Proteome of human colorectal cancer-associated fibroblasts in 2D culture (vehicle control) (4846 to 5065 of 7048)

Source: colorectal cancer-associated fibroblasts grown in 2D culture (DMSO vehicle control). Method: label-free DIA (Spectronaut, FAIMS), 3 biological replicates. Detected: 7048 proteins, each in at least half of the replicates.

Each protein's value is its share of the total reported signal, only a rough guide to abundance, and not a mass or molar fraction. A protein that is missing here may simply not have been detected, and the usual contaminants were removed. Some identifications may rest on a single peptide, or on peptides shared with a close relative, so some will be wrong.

- B3GALT6 (Beta-1,3-galactosyltransferase 6) [Q96L58]  11 ppm
- MIB2 (E3 ubiquitin-protein ligase MIB2) [Q96AX9]  11 ppm
- MAPK8 (Mitogen-activated protein kinase 8) [P45983]  11 ppm
- SRPK2 (SRSF protein kinase 2) [P78362]  11 ppm
- CLDND1 (Claudin domain-containing protein 1) [Q9NY35]  11 ppm
- TAF7 (Transcription initiation factor TFIID subunit 7) [Q15545]  11 ppm
- MED20 (Mediator of RNA polymerase II transcription subunit 20) [Q9H944]  11 ppm
- CBLL1 (E3 ubiquitin-protein ligase Hakai) [Q75N03]  11 ppm
- CDKN1A (Cyclin-dependent kinase inhibitor 1) [P38936]  11 ppm
- THADA (tRNA (32-2'-O)-methyltransferase regulator THADA) [Q6YHU6]  11 ppm
- PANK2 (Pantothenate kinase 2, mitochondrial) [Q9BZ23]  10 ppm
- C1orf52 (UPF0690 protein C1orf52) [Q8N6N3]  10 ppm
- PXMP2 (Peroxisomal membrane protein 2) [Q9NR77]  10 ppm
- CHMP6 (Charged multivesicular body protein 6) [Q96FZ7]  10 ppm
- COL4A2 (Collagen alpha-2(IV) chain) [P08572]  10 ppm
- MORC2 (ATPase MORC2) [Q9Y6X9]  10 ppm
- TTPAL (Alpha-tocopherol transfer protein-like) [Q9BTX7]  10 ppm
- TRAFD1 (TRAF-type zinc finger domain-containing protein 1) [O14545]  10 ppm
- C6orf89 (Bombesin receptor-activated protein C6orf89) [Q6UWU4]  10 ppm
- SMARCAL1 (SWI/SNF-related matrix-associated actin-dependent regulator of chromatin subfamily A-like protein 1) [Q9NZC9]  10 ppm
- CRELD1 (Protein disulfide isomerase CRELD1) [Q96HD1]  10 ppm
- CAMSAP2 (Calmodulin-regulated spectrin-associated protein 2) [Q08AD1]  10 ppm
- RNF167 (E3 ubiquitin-protein ligase RNF167) [Q9H6Y7]  10 ppm
- ASB3 (Ankyrin repeat and SOCS box protein 3) [Q9Y575]  10 ppm
- COL8A1 (Collagen alpha-1(VIII) chain) [P27658]  10 ppm
- UBR3 (E3 ubiquitin-protein ligase UBR3) [Q6ZT12]  10 ppm
- MEAK7 (MTOR-associated protein MEAK7) [Q6P9B6]  10 ppm
- ARID2 (AT-rich interactive domain-containing protein 2) [Q68CP9]  10 ppm
- MAD2L1 (Mitotic spindle assembly checkpoint protein MAD2A) [Q13257]  10 ppm
- FCHSD1 (F-BAR and double SH3 domains protein 1) [Q86WN1]  10 ppm
- NPEPL1 (Probable aminopeptidase NPEPL1) [Q8NDH3]  10 ppm
- NME6 (Nucleoside diphosphate kinase 6) [O75414]  10 ppm
- POLR2H (DNA-directed RNA polymerases I, II, and III subunit RPABC3) [P52434]  10 ppm
- CHMP2B (Charged multivesicular body protein 2b) [Q9UQN3]  10 ppm
- FMNL3 (Formin-like protein 3) [Q8IVF7]  10 ppm
- ABL1 (Tyrosine-protein kinase ABL1) [P00519]  10 ppm
- DHX58 (ATP-dependent RNA helicase DHX58) [Q96C10]  10 ppm
- SLC25A46 (Mitochondrial outer membrane protein SLC25A46) [Q96AG3]  10 ppm
- HSD17B7 (3-keto-steroid reductase/17-beta-hydroxysteroid dehydrogenase 7) [P56937]  10 ppm
- DYRK1A (Dual specificity tyrosine-phosphorylation-regulated kinase 1A) [Q13627]  10 ppm
- CCM2 (Cerebral cavernous malformations 2 protein) [Q9BSQ5]  10 ppm
- KCTD10 (BTB/POZ domain-containing adapter for CUL3-mediated RhoA degradation protein 3) [Q9H3F6]  10 ppm
- USP6NL (USP6 N-terminal-like protein) [Q92738]  10 ppm
- CCDC25 (Coiled-coil domain-containing protein 25) [Q86WR0]  10 ppm
- AKT1S1 (Proline-rich AKT1 substrate 1) [Q96B36]  10 ppm
- LYRM7 (Complex III assembly factor LYRM7) [Q5U5X0]  10 ppm
- TMEM222 (Transmembrane protein 222) [Q9H0R3]  10 ppm
- MTIF2 (Translation initiation factor IF-2, mitochondrial) [P46199]  10 ppm
- PRC1 (Protein regulator of cytokinesis 1) [O43663]  10 ppm
- DNAJC16 (DnaJ homolog subfamily C member 16) [Q9Y2G8]  10 ppm
- COIL (Coilin) [P38432]  10 ppm
- AFG1L (AFG1-like ATPase) [Q8WV93]  10 ppm
- SEC22A (Vesicle-trafficking protein SEC22a) [Q96IW7]  10 ppm
- TMCO3 (Transmembrane and coiled-coil domain-containing protein 3) [Q6UWJ1]  10 ppm
- CSPG4 (Chondroitin sulfate proteoglycan 4) [Q6UVK1]  10 ppm
- PEX16 (Peroxisomal membrane protein PEX16) [Q9Y5Y5]  10 ppm
- UPF3A (Regulator of nonsense transcripts 3A) [Q9H1J1]  10 ppm
- CYP20A1 (Cytochrome P450 20A1) [Q6UW02]  10 ppm
- AKAP17A (A-kinase anchor protein 17A) [Q02040]  10 ppm
- POLR3B (DNA-directed RNA polymerase III subunit RPC2) [Q9NW08]  10 ppm
- CEP250 (Centrosome-associated protein CEP250) [Q9BV73]  10 ppm
- STX6 (Syntaxin-6) [O43752]  10 ppm
- SUGP1 (SURP and G-patch domain-containing protein 1) [Q8IWZ8]  10 ppm
- SDAD1 (Protein SDA1 homolog) [Q9NVU7]  10 ppm
- ATP13A3 (Polyamine-transporting ATPase 13A3) [Q9H7F0]  10 ppm
- NBEAL1 (Neurobeachin-like protein 1) [Q6ZS30]  10 ppm
- SERINC3 (Serine incorporator 3) [Q13530]  10 ppm
- YTHDF2 (YTH domain-containing family protein 2) [Q9Y5A9]  10 ppm
- MAP4K3 (Mitogen-activated protein kinase kinase kinase kinase 3) [Q8IVH8]  10 ppm
- RAB11FIP5 (Rab11 family-interacting protein 5) [Q9BXF6]  10 ppm
- THEM4 (Acyl-coenzyme A thioesterase THEM4) [Q5T1C6]  10 ppm
- TTL (Tubulin--tyrosine ligase) [Q8NG68]  10 ppm
- DENND4B (DENN domain-containing protein 4B) [O75064]  10 ppm
- GDE1 (Glycerophosphodiester phosphodiesterase 1) [Q9NZC3]  10 ppm
- STAM (Signal transducing adapter molecule 1) [Q92783]  10 ppm
- FCHSD2 (F-BAR and double SH3 domains protein 2) [O94868]  10 ppm
- CD274 (Programmed cell death 1 ligand 1) [Q9NZQ7]  10 ppm
- MT-ND5 (NADH-ubiquinone oxidoreductase chain 5) [P03915]  10 ppm
- RABGGTB (Geranylgeranyl transferase type-2 subunit beta) [P53611]  10 ppm
- RBMS3 (RNA-binding motif, single-stranded-interacting protein 3) [Q6XE24]  10 ppm
- TMEM245 (Transmembrane protein 245) [Q9H330]  10 ppm
- TBCK (TBC domain-containing protein kinase-like protein) [Q8TEA7]  10 ppm
- QTRT1 (Queuine tRNA-ribosyltransferase catalytic subunit 1) [Q9BXR0]  10 ppm
- SPIRE1 (Protein spire homolog 1) [Q08AE8]  10 ppm
- SNX30 (Sorting nexin-30) [Q5VWJ9]  10 ppm
- SLC30A5 (Proton-coupled zinc antiporter SLC30A5) [Q8TAD4]  10 ppm
- AP4S1 (AP-4 complex subunit sigma-1) [Q9Y587]  10 ppm
- PAM (Peptidyl-glycine alpha-amidating monooxygenase) [P19021]  10 ppm
- BRD1 (Bromodomain-containing protein 1) [O95696]  10 ppm
- PLEKHF1 (Pleckstrin homology domain-containing family F member 1) [Q96S99]  10 ppm
- PSD3 (PH and SEC7 domain-containing protein 3) [Q9NYI0]  10 ppm
- ARRB2 (Beta-arrestin-2) [P32121]  9.9 ppm
- MED16 (Mediator of RNA polymerase II transcription subunit 16) [Q9Y2X0]  9.9 ppm
- KANK1 (KN motif and ankyrin repeat domain-containing protein 1) [Q14678]  9.9 ppm
- BACE1 (Beta-secretase 1) [P56817]  9.9 ppm
- TERF2 (Telomeric repeat-binding factor 2) [Q15554]  9.9 ppm
- NSMCE2 (E3 SUMO-protein ligase NSE2) [Q96MF7]  9.9 ppm
- SERINC1 (Serine incorporator 1) [Q9NRX5]  9.9 ppm
- PPAN (Suppressor of SWI4 1 homolog) [Q9NQ55]  9.9 ppm
- C1RL (Complement C1r subcomponent-like protein) [Q9NZP8]  9.9 ppm
- AHDC1 (Transcription factor Gibbin) [Q5TGY3]  9.9 ppm
- PRKCE (Protein kinase C epsilon type) [Q02156]  9.9 ppm
- CCN1 (CCN family member 1) [O00622]  9.9 ppm
- GOLM2 (Protein GOLM2) [Q6P4E1]  9.9 ppm
- ANGEL2 (Protein angel homolog 2) [Q5VTE6]  9.9 ppm
- TSPAN4 (Tetraspanin-4) [O14817]  9.9 ppm
- PHLDA2 (Pleckstrin homology-like domain family A member 2) [Q53GA4]  9.9 ppm
- RNF14 (E3 ubiquitin-protein ligase RNF14) [Q9UBS8]  9.8 ppm
- DDO (D-aspartate oxidase) [Q99489]  9.8 ppm
- LPCAT3 (Lysophospholipid acyltransferase 5) [Q6P1A2]  9.8 ppm
- TMEM129 (E3 ubiquitin-protein ligase TM129) [A0AVI4]  9.8 ppm
- CD55 (Complement decay-accelerating factor) [P08174]  9.8 ppm
- SAMTOR (S-adenosylmethionine sensor upstream of mTORC1) [Q1RMZ1]  9.8 ppm
- MAN2A2 (Alpha-mannosidase 2x) [P49641]  9.8 ppm
- AOC3 (Amine oxidase [copper-containing] 3) [Q16853]  9.8 ppm
- CCDC86 (Coiled-coil domain-containing protein 86) [Q9H6F5]  9.8 ppm
- QPCTL (Glutaminyl-peptide cyclotransferase-like protein) [Q9NXS2]  9.8 ppm
- SSU72 (RNA polymerase II subunit A C-terminal domain phosphatase SSU72) [Q9NP77]  9.8 ppm
- SCAF8 (SR-related and CTD-associated factor 8) [Q9UPN6]  9.8 ppm
- ZC3H18 (Zinc finger CCCH domain-containing protein 18) [Q86VM9]  9.8 ppm
- GOLGA1 (Golgin subfamily A member 1) [Q92805]  9.8 ppm
- ACTR8 (Actin-related protein 8) [Q9H981]  9.8 ppm
- POLD3 (DNA polymerase delta subunit 3) [Q15054]  9.8 ppm
- MSH3 (DNA mismatch repair protein Msh3) [P20585]  9.8 ppm
- SH3D19 (SH3 domain-containing protein 19) [Q5HYK7]  9.8 ppm
- ARVCF (Splicing regulator ARVCF) [O00192]  9.7 ppm
- KIAA2013 (Uncharacterized protein KIAA2013) [Q8IYS2]  9.7 ppm
- NME7 (Nucleoside diphosphate kinase homolog 7) [Q9Y5B8]  9.7 ppm
- TRMT6 (tRNA (adenine(58)-N(1))-methyltransferase non-catalytic subunit TRM6) [Q9UJA5]  9.7 ppm
- MAU2 (MAU2 chromatid cohesion factor homolog) [Q9Y6X3]  9.7 ppm
- BMP2K (BMP-2-inducible protein kinase) [Q9NSY1]  9.7 ppm
- RRP8 (Ribosomal RNA-processing protein 8) [O43159]  9.7 ppm
- MON1B (Vacuolar fusion protein MON1 homolog B) [Q7L1V2]  9.7 ppm
- NADK (NAD kinase) [O95544]  9.7 ppm
- EIF1AD (Probable RNA-binding protein EIF1AD) [Q8N9N8]  9.7 ppm
- WASHC2C (WASH complex subunit 2C) [Q9Y4E1]  9.7 ppm
- TDRP (Testis development-related protein) [Q86YL5]  9.7 ppm
- ATG2B (Autophagy-related protein 2 homolog B) [Q96BY7]  9.7 ppm
- NEMP1 (Nuclear envelope integral membrane protein 1) [O14524]  9.7 ppm
- PISD (Phosphatidylserine decarboxylase proenzyme, mitochondrial) [Q9UG56]  9.7 ppm
- LPCAT2 (Lysophosphatidylcholine acyltransferase 2) [Q7L5N7]  9.7 ppm
- DCUN1D3 (DCN1-like protein 3) [Q8IWE4]  9.7 ppm
- ALS2 (Alsin) [Q96Q42]  9.7 ppm
- ADAMTS8 (A disintegrin and metalloproteinase with thrombospondin motifs 8) [Q9UP79]  9.7 ppm
- FPGS (Folylpolyglutamate synthase, mitochondrial) [Q05932]  9.7 ppm
- MAPDA (N6-Methyl-AMP deaminase) [Q6DHV7]  9.7 ppm
- TNFRSF10B (Tumor necrosis factor receptor superfamily member 10B) [O14763]  9.7 ppm
- IRF7 (Interferon regulatory factor 7) [Q92985]  9.7 ppm
- RAB24 (Ras-related protein Rab-24) [Q969Q5]  9.7 ppm
- DOLPP1 (Dolichyldiphosphatase 1) [Q86YN1]  9.7 ppm
- SCAP (Sterol regulatory element-binding protein cleavage-activating protein) [Q12770]  9.6 ppm
- TOE1 (Target of EGR1 protein 1) [Q96GM8]  9.6 ppm
- SH3PXD2A (SH3 and PX domain-containing protein 2A) [Q5TCZ1]  9.6 ppm
- UBE2F (NEDD8-conjugating enzyme UBE2F) [Q969M7]  9.6 ppm
- SOS1 (Son of sevenless homolog 1) [Q07889]  9.6 ppm
- USP28 (Ubiquitin carboxyl-terminal hydrolase 28) [Q96RU2]  9.6 ppm
- CLPP (ATP-dependent Clp protease proteolytic subunit, mitochondrial) [Q16740]  9.6 ppm
- RAPH1 (Ras-associated and pleckstrin homology domains-containing protein 1) [Q70E73]  9.6 ppm
- RABGAP1L (Rab GTPase-activating protein 1-like) [Q5R372]  9.6 ppm
- ATL2 (Atlastin-2) [Q8NHH9]  9.6 ppm
- CRACD (Capping protein-inhibiting regulator of actin dynamics) [Q6ZU35]  9.6 ppm
- DHX37 (Probable ATP-dependent RNA helicase DHX37) [Q8IY37]  9.6 ppm
- LHFPL2 (LHFPL tetraspan subfamily member 2 protein) [Q6ZUX7]  9.6 ppm
- HIRIP3 (HIRA-interacting protein 3) [Q9BW71]  9.5 ppm
- STRBP (Spermatid perinuclear RNA-binding protein) [Q96SI9]  9.5 ppm
- ARK2N (Protein ARK2N) [Q96B23]  9.5 ppm
- AMOTL1 (Angiomotin-like protein 1) [Q8IY63]  9.5 ppm
- BPGM (Bisphosphoglycerate mutase) [P07738]  9.5 ppm
- HAUS7 (HAUS augmin-like complex subunit 7) [Q99871]  9.5 ppm
- MORF4L2 (Mortality factor 4-like protein 2) [Q15014]  9.5 ppm
- DPP8 (Dipeptidyl peptidase 8) [Q6V1X1]  9.5 ppm
- RAI1 (Retinoic acid-induced protein 1) [Q7Z5J4]  9.5 ppm
- WDR91 (WD repeat-containing protein 91) [A4D1P6]  9.5 ppm
- TTF2 (Transcription termination factor 2) [Q9UNY4]  9.5 ppm
- PLEKHA1 (Pleckstrin homology domain-containing family A member 1) [Q9HB21]  9.5 ppm
- NELFE (Negative elongation factor E) [P18615]  9.5 ppm
- CEP131 (Centrosomal protein of 131 kDa) [Q9UPN4]  9.5 ppm
- MPHOSPH8 (M-phase phosphoprotein 8) [Q99549]  9.5 ppm
- CUX1 (Protein CASP) [Q13948]  9.5 ppm
- EPB41 (Protein 4.1) [P11171]  9.5 ppm
- TECPR2 (Tectonin beta-propeller repeat-containing protein 2) [O15040]  9.5 ppm
- SFT2D3 (Vesicle transport protein SFT2C) [Q587I9]  9.5 ppm
- UQCRH (Cytochrome b-c1 complex subunit 6, mitochondrial) [P07919]  9.5 ppm
- POLR2I (DNA-directed RNA polymerase II subunit RPB9) [P36954]  9.4 ppm
- AGPAT2 (1-acyl-sn-glycerol-3-phosphate acyltransferase beta) [O15120]  9.4 ppm
- JAK2 (Tyrosine-protein kinase JAK2) [O60674]  9.4 ppm
- CDK13 (Cyclin-dependent kinase 13) [Q14004]  9.4 ppm
- SLC25A52/SLC25A51 (Mitochondrial nicotinamide adenine dinucleotide transporter SLC25A52) [Q3SY17]  9.4 ppm
- CHCHD6 (MICOS complex subunit MIC25) [Q9BRQ6]  9.4 ppm
- COX15 (Heme A synthase COX15) [Q7KZN9]  9.4 ppm
- CDK7 (Cyclin-dependent kinase 7) [P50613]  9.4 ppm
- SORT1 (Sortilin) [Q99523]  9.4 ppm
- KTI12 (Protein KTI12 homolog) [Q96EK9]  9.4 ppm
- DSTYK (Dual serine/threonine and tyrosine protein kinase) [Q6XUX3]  9.4 ppm
- RPP40 (Ribonuclease P protein subunit p40) [O75818]  9.4 ppm
- HELZ (Probable helicase with zinc finger domain) [P42694]  9.4 ppm
- CLCN3 (H(+)/Cl(-) exchange transporter 3) [P51790]  9.4 ppm
- TGS1 (Trimethylguanosine synthase) [Q96RS0]  9.4 ppm
- PGS1 (CDP-diacylglycerol--glycerol-3-phosphate 3-phosphatidyltransferase, mitochondrial) [Q32NB8]  9.4 ppm
- CAND2 (Cullin-associated NEDD8-dissociated protein 2) [O75155]  9.4 ppm
- TRIM16 (Tripartite motif-containing protein 16) [O95361]  9.4 ppm
- SACS (Sacsin) [Q9NZJ4]  9.4 ppm
- CERS5 (Ceramide synthase 5) [Q8N5B7]  9.4 ppm
- NAF1 (H/ACA ribonucleoprotein complex non-core subunit NAF1) [Q96HR8]  9.3 ppm
- NOVA1 (RNA-binding protein Nova-1) [P51513]  9.3 ppm
- SMYD5 (Protein-lysine N-trimethyltransferase SMYD5) [Q6GMV2]  9.3 ppm
- YIPF6 (Protein YIPF6) [Q96EC8]  9.3 ppm
- DHPS (Deoxyhypusine synthase) [P49366]  9.3 ppm
- PEX1 (Peroxisomal ATPase PEX1) [O43933]  9.3 ppm
- CNOT7 (CCR4-NOT transcription complex subunit 7) [Q9UIV1]  9.3 ppm
- TOR3A (Torsin-3A) [Q9H497]  9.3 ppm
- MAPKAPK3 (MAP kinase-activated protein kinase 3) [Q16644]  9.3 ppm
- PPP2R3A (Serine/threonine-protein phosphatase 2A regulatory subunit B'' subunit alpha) [Q06190]  9.3 ppm
- SMAP1 (Stromal membrane-associated protein 1) [Q8IYB5]  9.3 ppm
- KCMF1 (E3 ubiquitin-protein ligase KCMF1) [Q9P0J7]  9.3 ppm
- ATG13 (Autophagy-related protein 13) [O75143]  9.3 ppm
- AJUBA (LIM domain-containing protein ajuba) [Q96IF1]  9.3 ppm
- CLEC11A (C-type lectin domain family 11 member A) [Q9Y240]  9.3 ppm
- TAPBPL (Tapasin-related protein) [Q9BX59]  9.2 ppm
- AP5M1 (AP-5 complex subunit mu-1) [Q9H0R1]  9.2 ppm